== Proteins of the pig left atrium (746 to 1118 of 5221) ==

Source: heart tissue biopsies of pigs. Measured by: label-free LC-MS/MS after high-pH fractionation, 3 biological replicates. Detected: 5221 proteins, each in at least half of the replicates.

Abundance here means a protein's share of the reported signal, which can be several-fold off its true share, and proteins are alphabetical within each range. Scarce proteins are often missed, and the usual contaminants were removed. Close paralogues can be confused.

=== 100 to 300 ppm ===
AP2 associated kinase 1 (AAK1) [ENSSSCP00000008900]; AARS [ENSSSCP00000002938]; ATP-binding cassette, sub-family B (MDR/TAP), member 6 (ABCB6) [ENSSSCP00000017173]; ATP-binding cassette, sub-family E (OABP), member 1 (ABCE1) [ENSSSCP00000009648]; actin binding LIM protein 1 (ABLIM1) [ENSSSCP00000011348]; acyl-CoA synthetase short-chain family member 2 (ACSS2) [ENSSSCP00000007758]; Sus scrofa ARP3 actin-related protein 3 homolog (yeast) (ACTR3), mRNA. (ACTR3) [ENSSSCP00000016650]; Adducin 1 (Alpha) (ADD1) [ENSSSCP00000009266]; acireductone dioxygenase 1 (ADI1) [ENSSSCP00000022476].
ADP-ribosylhydrolase like 1 (ADPRHL1) [ENSSSCP00000025154]; Sus scrofa adenylosuccinate lyase (ADSL), mRNA. (ADSL) [ENSSSCP00000000082]; Sus scrofa aminoacyl tRNA synthetase complex-interacting multifunctional protein 1 (AIMP1), mRNA. (AIMP1) [ENSSSCP00000022764]; aldehyde dehydrogenase 18 family, member A1 (ALDH18A1) [ENSSSCP00000011182]; Sus scrofa cardiac ankyrin repeat protein (CARP), mRNA. (ANKRD1) [ENSSSCP00000011149]; ankyrin repeat domain 40 (ANKRD40) [ENSSSCP00000027265]; Sus scrofa annexin A4 (ANXA4), mRNA. (ANXA4) [ENSSSCP00000008898]; adaptor-related protein complex 2, alpha 1 subunit (AP2A1) [ENSSSCP00000003471]; APEX nuclease (multifunctional DNA repair enzyme) 1 (APEX1) [ENSSSCP00000002335].
Sus scrofa ADP-ribosylation factor 1 (ARF1), mRNA. (ARF1) [ENSSSCP00000014877]; Rho GTPase activating protein 1 (ARHGAP1) [ENSSSCP00000014088]; Rho GDP dissociation inhibitor (GDI) beta (ARHGDIB) [ENSSSCP00000000634]; Sus scrofa ADP-ribosylation-like factor 6 interacting protein 5 (ARL6IP5), mRNA. (ARL6IP5) [ENSSSCP00000012264]; actin related protein 2/3 complex, subunit 2, 34kDa (ARPC2) [ENSSSCP00000017147]; Sus scrofa actin related protein 2/3 complex, subunit 3, 21kDa (ARPC3), mRNA. (ARPC3) [ENSSSCP00000010484]; ATPase family, AAA domain containing 1 (ATAD1) [ENSSSCP00000011127]; Sus scrofa 5-aminoimidazole-4-carboxamide ribonucleotide formyltransferase/IMP cyclohydrolase (ATIC), mRNA. (ATIC) [ENSSSCP00000017131]; antioxidant 1 copper chaperone (ATOX1) [ENSSSCP00000020053].
ATPase, H+ transporting, lysosomal 70kDa, V1 subunit A (ATP6V1A) [ENSSSCP00000012697]; Beta-2-microglobulin (B2M) [ENSSSCP00000005050]; BCL2-associated athanogene 3 (BAG3) [ENSSSCP00000011385]; Uncharacterized protein (BBS5) [ENSSSCP00000016883]; branched chain ketoacid dehydrogenase kinase (BCKDK) [ENSSSCP00000008291]; Uncharacterized protein (BDH1) [ENSSSCP00000020391]; Uncharacterized protein (BDH2) [ENSSSCP00000023473]; biglycan (BGN) [ENSSSCP00000013573]; biphenyl hydrolase-like (serine hydrolase) (BPHL) [ENSSSCP00000001078].
Sus scrofa bromodomain containing 2 (BRD2), mRNA. (BRD2) [ENSSSCP00000001595]; blood vessel epicardial substance (BVES) [ENSSSCP00000004711]; Sus scrofa basic leucine zipper and W2 domains 1 (BZW1), mRNA. (BZW1) [ENSSSCP00000017050]; chromosome 1 open reading frame 123 (C1orf123) [ENSSSCP00000004166]; carbonic anhydrase I (CA1) [ENSSSCP00000006552]; carbonic anhydrase II (CA2) [ENSSSCP00000006550]; Sus scrofa calcium/calmodulin-dependent protein kinase II gamma (CAMK2G), mRNA. (CAMK2G) [ENSSSCP00000010993]; Uncharacterized protein (CAND2) [ENSSSCP00000027675]; calpain 2, (m/II) large subunit (CAPN2) [ENSSSCP00000026311].
Sus scrofa capping protein (actin filament) muscle Z-line, beta (CAPZB), mRNA. (CAPZB) [ENSSSCP00000003793]; protein kinase C, delta binding protein (CAVIN3) [ENSSSCP00000015563]; carbonyl reductase 4 (CBR4) [ENSSSCP00000010376]; Sus scrofa cell division cycle 37 homolog (S. cerevisiae) (CDC37), mRNA. (CDC37) [ENSSSCP00000014507]; CAP-GLY domain containing linker protein 1 (CLIP1) [ENSSSCP00000010455]; Sus scrofa clusterin (CLU), mRNA. (CLU) [ENSSSCP00000010325]; UMP-CMP kinase (CMPK1) [Q29561]; COP9 signalosome subunit 2 (COPS2) [ENSSSCP00000005012]; COP9 signalosome subunit 3 (COPS3) [ENSSSCP00000019126].
Sus scrofa COP9 constitutive photomorphogenic homolog subunit 5 (Arabidopsis) (COPS5), mRNA. (COPS5) [ENSSSCP00000006614]; coenzyme Q5 homolog, methyltransferase (S. cerevisiae) (COQ5) [ENSSSCP00000010569]; coronin, actin binding protein, 1B (CORO1B) [ENSSSCP00000013737]; CORO1C [ENSSSCP00000010611]; Cytochrome c oxidase copper chaperone (COX17) [ENSSSCP00000012672]; cytochrome c oxidase subunit VIa polypeptide 1 (COX6A1) [ENSSSCP00000010575]; copine III (CPNE3) [ENSSSCP00000006545]; Sus scrofa crystallin, zeta (quinone reductase) (LOC733653), mRNA. (CRYZ) [ENSSSCP00000004089]; cold shock domain containing E1, RNA-binding (CSDE1) [ENSSSCP00000007202].
CSNK2A1 [ENSSSCP00000007671]; cysteine and glycine-rich protein 1 (CSRP1) [ENSSSCP00000024864]; catenin (cadherin-associated protein), delta 1 (CTNND1) [ENSSSCP00000014004]; Sus scrofa cathepsin B (CTSB), mRNA. (CTSB) [ENSSSCP00000024395]; cullin 5 (CUL5) [ENSSSCP00000022904]; cutA divalent cation tolerance homolog (E. coli) (CUTA) [ENSSSCP00000001641]; cytochrome b5 reductase 1 (CYB5R1) [ENSSSCP00000011654]; Uncharacterized protein (DAP3) [ENSSSCP00000026901]; drebrin-like (DBNL) [ENSSSCP00000017711].
D-aspartate oxidase (DDO) [A3KCL7]; dolichyl-diphosphooligosaccharide--protein glycosyltransferase subunit (non-catalytic) (DDOST) [ENSSSCP00000003805]; Uncharacterized protein (DDX3X) [ENSSSCP00000013038]; DnaJ (Hsp40) homolog, subfamily A, member 2 (DNAJA2) [ENSSSCP00000003066]; dynamin 2 (DNM2) [ENSSSCP00000014484]; aspartyl aminopeptidase (DNPEP) [ENSSSCP00000017183]; dual specificity phosphatase 3 (DUSP3) [ENSSSCP00000021901]; dynein, cytoplasmic 1, intermediate chain 2 (DYNC1I2) [ENSSSCP00000016901]; dynein, cytoplasmic 1, light intermediate chain 2 (DYNC1LI2) [ENSSSCP00000026472].
dynein, light chain, LC8-type 2 (DYNLL2) [ENSSSCP00000020319]; enoyl CoA hydratase domain containing 3 (ECHDC3) [ENSSSCP00000011859]; Elongation factor 1-beta (EEF1B) [P29412]; eukaryotic translation initiation factor 1 (EIF1) [ENSSSCP00000018471]; eukaryotic translation initiation factor 2, subunit 1 alpha, 35kDa (EIF2S1) [ENSSSCP00000023652]; eukaryotic translation initiation factor 3, subunit H (EIF3H) [ENSSSCP00000006426]; eukaryotic translation initiation factor 4 gamma, 1 (EIF4G1) [ENSSSCP00000025295]; Sus scrofa ELAV (embryonic lethal, abnormal vision, Drosophila)-like 1 (Hu antigen R) (ELAVL1), mRNA. (ELAVL1) [ENSSSCP00000014443]; endonuclease G (ENDOG) [ENSSSCP00000006065].
prefoldin subunit 5 (ENSSSCG00000000266) [ENSSSCP00000000281]; Uncharacterized protein (ENSSSCG00000000377) [ENSSSCP00000000397]; cysteine-rich protein 3 (ENSSSCG00000001672) [ENSSSCP00000001818]; NADH dehydrogenase (ubiquinone) 1 beta subcomplex, 1, 7kDa (ENSSSCG00000002449) [ENSSSCP00000002650]; tubulin polymerization-promoting protein family member 3 (ENSSSCG00000002780) [ENSSSCP00000002999]; programmed cell death 5 (ENSSSCG00000002860) [ENSSSCP00000019229]; Uncharacterized protein (ENSSSCG00000003343) [ENSSSCP00000003626]; small nuclear ribonucleoprotein D1 polypeptide 16kDa (ENSSSCG00000003701) [ENSSSCP00000004008]; Peptidyl-prolyl cis-trans isomerase (ENSSSCG00000004557) [ENSSSCP00000004914].
ATP synthase, H+ transporting, mitochondrial Fo complex, subunit s (factor B) (ENSSSCG00000005017) [ENSSSCP00000005395]; Uncharacterized protein (ENSSSCG00000005042) [ENSSSCP00000005420]; histone cluster 2, H2ac (ENSSSCG00000006669) [ENSSSCP00000007112]; Uncharacterized protein (ENSSSCG00000007132) [ENSSSCP00000007595]; SGT1, suppressor of G2 allele of SKP1 (S. cerevisiae) (ENSSSCG00000009441) [ENSSSCP00000010080]; caseinolytic mitochondrial matrix peptidase proteolytic subunit (ENSSSCG00000013542) [ENSSSCP00000014388]; arsA arsenite transporter, ATP-binding, homolog 1 (bacterial) (ENSSSCG00000013728) [ENSSSCP00000014598]; ribosomal protein L18a (ENSSSCG00000013889) [ENSSSCP00000014769]; adipogenesis associated, Mth938 domain containing (ENSSSCG00000014883) [ENSSSCP00000015803].
proline synthetase co-transcribed homolog (bacterial) (ENSSSCG00000015826) [ENSSSCP00000016772]; Uncharacterized protein (ENSSSCG00000015939) [ENSSSCP00000016891]; coiled-coil domain containing 141 (ENSSSCG00000016002) [ENSSSCP00000016955]; single-stranded DNA binding protein 1, mitochondrial (ENSSSCG00000016488) [ENSSSCP00000017470]; septin 9 (ENSSSCG00000017168) [ENSSSCP00000018191]; amine oxidase, copper containing 3 (ENSSSCG00000017383) [ENSSSCP00000018417]; myosin XVIIIA (ENSSSCG00000017783) [ENSSSCP00000018841]; Uncharacterized protein (ENSSSCG00000021154) [ENSSSCP00000026480]; VAMP (vesicle-associated membrane protein)-associated protein A, 33kDa (ENSSSCG00000021632) [ENSSSCP00000019219].
SUB1 homolog (S. cerevisiae) (ENSSSCG00000022132) [ENSSSCP00000026363]; ENSSSCG00000022867 [ENSSSCP00000028116]; PDGFA associated protein 1 (ENSSSCG00000023257) [ENSSSCP00000023862]; abhydrolase domain containing 10 (ENSSSCG00000023561) [ENSSSCP00000025363]; myristoylated alanine-rich protein kinase C substrate (ENSSSCG00000023610) [ENSSSCP00000023060]; tenascin XB (ENSSSCG00000023611) [ENSSSCP00000030534]; small ubiquitin-like modifier 3 (ENSSSCG00000024026) [ENSSSCP00000024931]; myosin, heavy chain 13, skeletal muscle (ENSSSCG00000024416) [ENSSSCP00000019076]; RuvB-like AAA ATPase 1 (ENSSSCG00000025003) [ENSSSCP00000019846].
coiled-coil domain containing 58 (ENSSSCG00000025107) [ENSSSCP00000022299]; S100 calcium binding protein B (ENSSSCG00000026140) [ENSSSCP00000019366]; Uncharacterized protein (ENSSSCG00000026507) [ENSSSCP00000024543]; phosphoglycerate mutase family member 5 (ENSSSCG00000026764) [ENSSSCP00000022301]; Uncharacterized protein (ENSSSCG00000027020) [ENSSSCP00000023679]; Uncharacterized protein (ENSSSCG00000027282) [ENSSSCP00000021049]; Uncharacterized protein (ENSSSCG00000027673) [ENSSSCP00000023618]; Uncharacterized protein (ENSSSCG00000028430) [ENSSSCP00000027611]; Uncharacterized protein (ENSSSCG00000028588) [ENSSSCP00000021017].
Uncharacterized protein (ENSSSCG00000028726) [ENSSSCP00000027898]; ribophorin II (ENSSSCG00000028728) [ENSSSCP00000024920]; Uncharacterized protein (ENSSSCG00000029041) [ENSSSCP00000023958]; Uncharacterized protein (ENSSSCG00000029126) [ENSSSCP00000023150]; Uncharacterized protein (ENSSSCG00000029684) [ENSSSCP00000021620]; RAB5B, member RAS oncogene family (ENSSSCG00000029828) [ENSSSCP00000022991]; Uncharacterized protein (ENSSSCG00000029857) [ENSSSCP00000027829]; Uncharacterized protein (ENSSSCG00000030265) [ENSSSCP00000024448]; septin 11 (ENSSSCP00000009590).
septin 8 (ENSSSCP00000015196); endoplasmic reticulum protein 44 (ERP44) [ENSSSCP00000005783]; extended synaptotagmin-like protein 1 (ESYT1) [ENSSSCP00000000399]; family with sequence similarity 213, member A (FAM213A) [ENSSSCP00000011028]; phenylalanyl-tRNA synthetase, alpha subunit (FARSA) [ENSSSCP00000014614]; fructose-1,6-bisphosphatase 1 (FBP1) [ENSSSCP00000011671]; ferrochelatase (FECH) [ENSSSCP00000004896]; four and a half LIM domains 2 (FHL2) [ENSSSCP00000008698]; FK506 binding protein 4, 59kDa (FKBP4) [ENSSSCP00000000791].
Flotillin-1 (FLOT1) [Q767L6]; flotillin 2 (FLOT2) [ENSSSCP00000022920]; fibronectin 1 (FN1) [ENSSSCP00000017132]; formin binding protein 1-like (FNBP1L) [ENSSSCP00000007349]; Uncharacterized protein (FUBP1) [ENSSSCP00000004075]; FUN14 domain-containing protein 2 (FUNDC2) [Q864V5]; FUS [ENSSSCP00000031028]; fragile X mental retardation, autosomal homolog 1 (FXR1) [ENSSSCP00000023407]; GTPase activating protein (SH3 domain) binding protein 2 (G3BP2) [ENSSSCP00000026002].
GAA [ENSSSCP00000018179]; galactokinase 1 (GALK1) [ENSSSCP00000018226]; Sus scrofa galactose mutarotase (aldose 1-epimerase) (GALM), mRNA. (GALM) [ENSSSCP00000009052]; glyceraldehyde-3-phosphate dehydrogenase, spermatogenic (GAPDHS) [ENSSSCP00000003110]; glycyl-tRNA synthetase (GARS) [ENSSSCP00000017666]; Sus scrofa guanylate binding protein 1, interferon-inducible (GBP1), mRNA. (GBP1) [ENSSSCP00000007381]; Uncharacterized protein (GCDH) [ENSSSCP00000014599]; G elongation factor, mitochondrial 1 (GFM1) [ENSSSCP00000024610]; gap junction protein, alpha 1, 43kDa (GJA1) [ENSSSCP00000004580].
Sus scrofa glutaredoxin (thioltransferase) (GLRX), mRNA. (GLRX) [ENSSSCP00000015066]; glutaredoxin 3 (GLRX3) [ENSSSCP00000011469]; glutaredoxin 5 (GLRX5) [ENSSSCP00000002703]; Sus scrofa GNAS complex locus (GNAS), transcript variant 4, mRNA. (GNAS) [ENSSSCP00000029311]; glyoxylate reductase/hydroxypyruvate reductase (GRHPR) [ENSSSCP00000005741]; G1 to S phase transition 1 (GSPT1) [ENSSSCP00000025680]; Uncharacterized protein (GSR) [ENSSSCP00000016790]; Sus scrofa heparin binding protein (HBP15/L22), mRNA. (HBP15/L22) [ENSSSCP00000003651]; Uncharacterized protein (HDHD2) [ENSSSCP00000006185].
high density lipoprotein binding protein (HDLBP) [ENSSSCP00000017353]; Sus scrofa high mobility group box 2 (HMGB2), mRNA. (HMGB2) [ENSSSCP00000010363]; Sus scrofa high mobility group nucleosomal binding domain 2 (HMGN2), transcript variant 1, mRNA. (HMGN2) [ENSSSCP00000003858]; heme oxygenase (decycling) 2 (HMOX2) [ENSSSCP00000008480]; HNRNPF [ENSSSCP00000010879]; HNRNPUL2 [ENSSSCP00000027862]; hydroxysteroid (17-beta) dehydrogenase 4 (HSD17B4) [ENSSSCP00000022446]; heat shock 70kDa protein 2 (HSPA2) [ENSSSCP00000002468]; Uncharacterized protein (HSPB3) [ENSSSCP00000017905].
isoamyl acetate-hydrolyzing esterase 1 homolog (S. cerevisiae) (IAH1) [ENSSSCP00000009209]; IBA57, iron-sulfur cluster assembly homolog (S. cerevisiae) (IBA57) [ENSSSCP00000014873]; Sus scrofa porcine inhibitor of carbonic anhydrase (ICA), mRNA. (ICA) [ENSSSCP00000021371]; IMP (inosine 5-monophosphate) dehydrogenase 2 (IMPDH2) [ENSSSCP00000012125]; importin 5 (IPO5) [ENSSSCP00000010155]; Uncharacterized protein (IQGAP1) [ENSSSCP00000001984]; lysyl-tRNA synthetase (KARS) [ENSSSCP00000002919]; KHDRBS1 [ENSSSCP00000025836]; LARS [ENSSSCP00000015334].
lymphocyte cytosolic protein 1 (L-plastin) (LCP1) [ENSSSCP00000010045]; LIMCH1 [ENSSSCP00000009377]; lin-7 homolog C (C. elegans) (LIN7C) [ENSSSCP00000027907]; lectin, mannose-binding, 1 (LMAN1) [ENSSSCP00000005280]; Mesencephalic astrocyte-derived neurotrophic factor (MANF) [ENSSSCP00000012173]; MAP2K2 [ENSSSCP00000019233]; mitogen-activated protein kinase 1 (MAPK1) [ENSSSCP00000010754]; mitochondrial antiviral signaling protein (MAVS) [ENSSSCP00000007605]; MCCC2 [ENSSSCP00000017980].
malic enzyme 2, NAD(+)-dependent, mitochondrial (ME2) [ENSSSCP00000004876]; Sus scrofa monoglyceride lipase (MGLL), mRNA. (MGLL) [ENSSSCP00000022430]; microtubule associated monooxygenase, calponin and LIM domain containing 1 (MICAL1) [ENSSSCP00000004760]; malectin (MLEC) [ENSSSCP00000010579]; methylmalonic aciduria (cobalamin deficiency) cblA type (MMAA) [ENSSSCP00000009644]; membrane protein, palmitoylated 7 (MAGUK p55 subfamily member 7) (MPP7) [ENSSSCP00000011806]; mitochondrial translational release factor 1-like (MTRF1L) [ENSSSCP00000004403]; Sus scrofa metaxin 2 (MTX2), nuclear gene encoding mitochondrial protein, mRNA. (MTX2) [ENSSSCP00000027271]; methylmalonyl-CoA mutase, mitochondrial precursor (MUT) [ENSSSCP00000001889].
MYB binding protein (P160) 1a (MYBBP1A) [ENSSSCP00000018942]; myosin, heavy chain 3, skeletal muscle, embryonic (MYH3) [ENSSSCP00000019082]; myosin IC (MYO1C) [ENSSSCP00000023920]; Uncharacterized protein (MYPN) [ENSSSCP00000023816]; Nicotinamide phosphoribosyltransferase (NAMPT) [Q52I78]; nucleosome assembly protein 1-like 1 (NAP1L1) [ENSSSCP00000000553]; Sus scrofa apolipoprotein A-I binding protein (APOA1BP), mRNA. (NAXE) [ENSSSCP00000006906]; NDRG family member 4 (NDRG4) [ENSSSCP00000027031]; Uncharacterized protein (NDUFA11) [ENSSSCP00000023218].
NADH dehydrogenase (ubiquinone) 1, alpha/beta subcomplex, 1, 8kDa (NDUFAB1) [ENSSSCP00000011508]; NADH dehydrogenase (ubiquinone) complex I, assembly factor 7 (NDUFAF7) [ENSSSCP00000009060]; Sus scrofa NADH dehydrogenase (ubiquinone) 1, subcomplex unknown, 1, 6kDa (NDUFC1), nuclear gene encoding mitochondrial protein, mRNA. (NDUFC1) [ENSSSCP00000009673]; nidogen 2 (osteonidogen) (NID2) [ENSSSCP00000005408]; nipsnap homolog 3B (C. elegans) (NIPSNAP3B) [ENSSSCP00000005819]; Sus scrofa protegrin 3 (NPG3), mRNA. (NPG1) [ENSSSCP00000027630]; nardilysin (N-arginine dibasic convertase) (NRDC) [ENSSSCP00000004183]; Sus scrofa N-ethylmaleimide-sensitive factor (NSF), mRNA. (NSF) [ENSSSCP00000018349]; nucleobindin 1 (NUCB1) [ENSSSCP00000003413].
nudC nuclear distribution protein (NUDC) [ENSSSCP00000003869]; OBSL1 [ENSSSCP00000020783]; OCIA domain containing 1 (OCIAD1) [ENSSSCP00000009413]; Uncharacterized protein (OGN) [ENSSSCP00000020799]; Uncharacterized protein (OLA1) [ENSSSCP00000016917]; Sus scrofa OTU domain, ubiquitin aldehyde binding 1 (OTUB1), mRNA. (OTUB1) [ENSSSCP00000013872]; poly(A) binding protein, cytoplasmic 1 (PABPC1) [ENSSSCP00000026891]; platelet-activating factor acetylhydrolase 1b, regulatory subunit 1 (45kDa) (PAFAH1B1) [ENSSSCP00000018896]; p21 protein (Cdc42/Rac)-activated kinase 2 (PAK2) [ENSSSCP00000012614].
palmdelphin (PALMD) [ENSSSCP00000007329]; 3-phosphoadenosine 5-phosphosulfate synthase 2 (PAPSS2) [ENSSSCP00000011126]; poly (ADP-ribose) polymerase 1 (PARP1) [ENSSSCP00000022104]; poly(rC) binding protein 2 (PCBP2) [ENSSSCP00000000289]; Uncharacterized protein (PCCA) [ENSSSCP00000010169]; prenylcysteine oxidase 1 (PCYOX1) [ENSSSCP00000020667]; pyruvate dehydrogenase kinase, isozyme 1 (PDK1) [ENSSSCP00000016910]; PDZ and LIM domain protein 3 (PDLIM3) [Q6QGC0]; pyridoxal (pyridoxine, vitamin B6) kinase (PDXK) [ENSSSCP00000028021].
Sus scrofa platelet/endothelial cell adhesion molecule (PECAM1), mRNA. (PECAM1) [ENSSSCP00000018307]; prefoldin subunit 2 (PFDN2) [ENSSSCP00000006786]; phosphofructokinase, platelet (PFKP) [ENSSSCP00000024482]; phosphogluconate dehydrogenase (PGD) [ENSSSCP00000003687]; Phosphoacetylglucosamine mutase (PGM3) [ENSSSCP00000004806]; pitrilysin metallopeptidase 1 (PITRM1) [ENSSSCP00000011906]; polymerase (RNA) II (DNA directed) polypeptide A, 220kDa (POLR2A) [ENSSSCP00000024326]; pyrophosphatase (inorganic) 1 (PPA1) [ENSSSCP00000010939]; peptidylprolyl isomerase D (PPID) [ENSSSCP00000009470].
protein phosphatase 1, regulatory subunit 7 (PPP1R7) [ENSSSCP00000017350]; Sus scrofa protein phosphatase 2, regulatory subunit B, alpha (PPP2R2A), mRNA. (PPP2R2A) [ENSSSCP00000010312]; protein phosphatase 5, catalytic subunit (PPP5C) [ENSSSCP00000003354]; peroxiredoxin 4 (PRDX4) [ENSSSCP00000012956]; peroxiredoxin 5 (PRDX5) [ENSSSCP00000013857]; Prolyl endopeptidase (PREP) [P23687]; proline-rich basic protein 1 (PROB1) [ENSSSCP00000015262]; proteasome (prosome, macropain) subunit, beta type, 4 (PSMB4) [ENSSSCP00000007062]; Sus scrofa proteasome (prosome, macropain) subunit, beta type, 6 (PSMB6), mRNA. (PSMB6) [ENSSSCP00000018977].
Proteasome subunit beta type-7 (PSMB7) [A1XQU1]; proteasome (prosome, macropain) 26S subunit, non-ATPase, 12 (PSMD12) [ENSSSCP00000018301]; proteasome (prosome, macropain) 26S subunit, non-ATPase, 13 (PSMD13) [ENSSSCP00000015489]; Sus scrofa proteasome (prosome, macropain) 26S subunit, non-ATPase, 4 (PSMD4), mRNA. (PSMD4) [ENSSSCP00000007069]; proteasome (prosome, macropain) 26S subunit, non-ATPase, 7 (PSMD7) [ENSSSCP00000019570]; proteasome activator complex subunit 2 (PSME2) [ENSSSCP00000002190]; paraspeckle component 1 (PSPC1) [ENSSSCP00000010218]; polypyrimidine tract binding protein 1 (PTBP1) [ENSSSCP00000014270]; prostaglandin I2 (prostacyclin) synthase (PTGIS) [ENSSSCP00000007951].
prothymosin, alpha (PTMA) [ENSSSCP00000027965]; Uncharacterized protein (RAB2A) [ENSSSCP00000006644]; RAB2B, member RAS oncogene family (RAB2B) [ENSSSCP00000024266]; RAB6A [ENSSSCP00000015747]; RAB7A, member RAS oncogene family (RAB7A) [ENSSSCP00000012378]; Uncharacterized protein (RABGAP1L) [ENSSSCP00000016435]; ras-related C3 botulinum toxin substrate 2 (rho family, small GTP binding protein Rac2) (RAC2) [ENSSSCP00000024705]; RAD23 homolog B (S. cerevisiae) (RAD23B) [ENSSSCP00000005831]; RAN binding protein 1 (RANBP1) [ENSSSCP00000010810].
RAN binding protein 2 (RANBP2) [ENSSSCP00000008687]; RAP2C, member of RAS oncogene family (RAP2C) [ENSSSCP00000023405]; RNA binding motif protein, X-linked (RBMX) [ENSSSCP00000013506]; ras homolog family member A (RHOA) [ENSSSCP00000028230]; ras homolog family member C (RHOC) [ENSSSCP00000007228]; Uncharacterized protein (ROCK2) [ENSSSCP00000009198]; ribosomal protein L10-like (RPL10L) [ENSSSCP00000005379]; Sus scrofa ribosomal protein L23 (RPL23), mRNA. (RPL23) [ENSSSCP00000023781]; Uncharacterized protein (RPL27A) [ENSSSCP00000015499].
60S ribosomal protein L32 (RPL32) [ENSSSCP00000024411]; Large ribosomal subunit protein eL34 (RPL34) [Q29223]; RPL35A [ENSSSCP00000020979]; Sus scrofa ribosomal protein S11 (RPS11), mRNA. (RPS11) [ENSSSCP00000003432]; Sus scrofa ribosomal protein S15 (RPS15), mRNA. (RPS15) [ENSSSCP00000023972]; Small ribosomal subunit protein eS17 (RPS17) [Q6QAP7]; Small ribosomal subunit protein eS21 (RPS21) [P63221]; 40S ribosomal protein S24 (RPS24) [ENSSSCP00000011014]; Small ribosomal subunit protein eS28 (RPS28) [Q6QAT1].
Uncharacterized protein (RTN4IP1) [ENSSSCP00000004720]; RuvB-like AAA ATPase 2 (RUVBL2) [ENSSSCP00000003416]; Protein S100-A11 (S100A11) [ENSSSCP00000028839]; SAMM50 sorting and assembly machinery component (SAMM50) [ENSSSCP00000025083]; Sus scrofa SAR1 homolog A (S. cerevisiae) (SAR1A), mRNA. (SAR1A) [ENSSSCP00000010938]; Shwachman-Bodian-Diamond syndrome (SBDS) [ENSSSCP00000008258]; Sus scrofa saccharopine dehydrogenase (putative) (SCCPDH), mRNA. (SCCPDH) [ENSSSCP00000011584]; Uncharacterized protein (SEC22B) [ENSSSCP00000020809]; Uncharacterized protein (SEC23A) [ENSSSCP00000002115].
SEC31 homolog A (S. cerevisiae) (SEC31A) [ENSSSCP00000009858]; serpin peptidase inhibitor, clade D (heparin cofactor), member 1 (SERPIND1) [ENSSSCP00000010766]; serpin peptidase inhibitor, clade F (alpha-2 antiplasmin, pigment epithelium derived factor), member 1 (SERPINF1) [ENSSSCP00000018879]; sarcoglycan, beta (43kDa dystrophin-associated glycoprotein) (SGCB) [ENSSSCP00000009420]; SH3 domain binding glutamate-rich protein (SH3BGR) [ENSSSCP00000022596]; sirtuin 5 (SIRT5) [ENSSSCP00000021974]; Uncharacterized protein (SLA-1) [ENSSSCP00000001298]; solute carrier family 25 (carnitine/acylcarnitine translocase), member 20 (SLC25A20) [ENSSSCP00000012119]; SRA stem-loop interacting RNA binding protein (SLIRP) [ENSSSCP00000024715].
SMC1A [ENSSSCP00000025247]; staphylococcal nuclease and tudor domain containing 1 (SND1) [ENSSSCP00000017574]; sorting nexin 3 (SNX3) [ENSSSCP00000004733]; sorbin and SH3 domain containing 1 (SORBS1) [ENSSSCP00000011181]; serum response factor binding protein 1 (SRFBP1) [ENSSSCP00000020963]; sorcin (SRI) [ENSSSCP00000016223]; Sus scrofa serine/arginine-rich splicing factor 1 (SRSF1), mRNA. (SRSF1) [ENSSSCP00000018680]; serine/arginine-rich splicing factor 7 (SRSF7) [ENSSSCP00000009051]; Sjogren syndrome antigen B (autoantigen La) (SSB) [ENSSSCP00000016890].
Sus scrofa signal transducer and activator of transcription 1, 91kDa (STAT1), mRNA. (STAT1) [ENSSSCP00000017010]; Stathmin (STMN1) [Q6DUB7]; serine/threonine kinase receptor associated protein (STRAP) [ENSSSCP00000025598]; striatin, calmodulin binding protein (STRN) [ENSSSCP00000009065]; Small ubiquitin-related modifier 2 (SUMO2) [P61958]; Sad1 and UNC84 domain containing 2 (SUN2) [ENSSSCP00000000098]; Sus scrofa sulfite oxidase (SUOX), nuclear gene encoding mitochondrial protein, mRNA. (SUOX) [ENSSSCP00000025055]; spectrin repeat containing, nuclear envelope 2 (SYNE2) [ENSSSCP00000005492]; tubulin folding cofactor A (TBCA) [ENSSSCP00000014993].
Sus scrofa transferrin receptor (p90, CD71) (TFRC), mRNA. (TFRC) [ENSSSCP00000029501]; Sus scrofa Thy-1 cell surface antigen (THY1), mRNA. (THY1) [ENSSSCP00000016045]; translocase of inner mitochondrial membrane 13 homolog (yeast) (TIMM13) [ENSSSCP00000026964]; translocase of inner mitochondrial membrane 8 homolog A (yeast) (TIMM8A) [ENSSSCP00000013289]; translocase of inner mitochondrial membrane 9 homolog (yeast) (TIMM9) [ENSSSCP00000021908]; TOR signaling pathway regulator (TIPRL) [ENSSSCP00000006718]; Uncharacterized protein (TJP1) [ENSSSCP00000005227]; Bifunctional ATP-dependent dihydroxyacetone kinase/FAD-AMP lyase (cyclizing) ATP-dependent dihydroxyacetone kinase FAD-AMP lyase (cyclizing) (TKFC) [ENSSSCP00000013919]; tensin 1 (TNS1) [ENSSSCP00000026158].
TOMM70 [ENSSSCP00000012745]; TPP2 [ENSSSCP00000010175]; TNF receptor-associated protein 1 (TRAP1) [ENSSSCP00000008491]; tripartite motif containing 55 (TRIM55) [ENSSSCP00000006627]; tubulin, beta 2B class IIb (TUBB2B) [ENSSSCP00000001076]; Uncharacterized protein (TWF2) [ENSSSCP00000012187]; taxilin beta (TXLNB) [ENSSSCP00000004475]; thioredoxin-like 1 (TXNL1) [ENSSSCP00000004891]; thioredoxin reductase 1 (TXNRD1) [ENSSSCP00000000897].
thioredoxin reductase 2 (TXNRD2) [ENSSSCP00000010804]; uveal autoantigen with coiled-coil domains and ankyrin repeats (UACA) [ENSSSCP00000005348]; Sus scrofa ubiquitin-conjugating enzyme E2L 3 (UBE2L3), mRNA. (UBE2L3) [ENSSSCP00000010761]; Sus scrofa E3 UFM1-protein ligase 1 (LOC100153617), mRNA. (UFL1) [ENSSSCP00000004682]; USP14 [ENSSSCP00000020556]; Uncharacterized protein (UTRN) [ENSSSCP00000004455]; vesicle amine transport 1 (VAT1) [ENSSSCP00000020816]; vacuolar protein sorting 11 homolog (S. cerevisiae) (VPS11) [ENSSSCP00000016030]; vacuolar protein sorting 36 homolog (S. cerevisiae) (VPS36) [ENSSSCP00000010005].
X-prolyl aminopeptidase (aminopeptidase P) 1, soluble (XPNPEP1) [ENSSSCP00000011314]; YBX1 [ENSSSCP00000022947]; Uncharacterized protein (ZO1) [ENSSSCP00000019275]; Uncharacterized protein (ZYX) [ENSSSCP00000017443].